5571444 – Putative nuclear transport receptor ranbp7/ranbp8 importin beta superfamily in Aedes aegypti

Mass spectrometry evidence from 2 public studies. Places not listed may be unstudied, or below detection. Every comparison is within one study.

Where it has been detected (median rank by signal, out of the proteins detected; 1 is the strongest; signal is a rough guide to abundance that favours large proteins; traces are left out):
- embryo (Aedes aegypti with Wolbachia pipientis) | rank 320 of 1000 (1 study)
- testis (Aedes aegypti with Wolbachia pipientis) | rank 790 of 2400 (1 study)
- Aag-2 cells (Aedes aegypti with Chikungunya virus) | rank 700 of 1300 (1 study)
- Aag-2 cells | rank 830 of 1400 (1 study)